**LPE O-20:3**

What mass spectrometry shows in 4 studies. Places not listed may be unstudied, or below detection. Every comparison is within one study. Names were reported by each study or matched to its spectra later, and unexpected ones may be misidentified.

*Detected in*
• skeletal muscle (Danio rerio) [1 study]
• A375 cells (Homo sapiens) [1 study]
• MIA PaCa-2 cells (Homo sapiens) [1 study]
• gastroesophageal junction (Mus musculus) [1 study]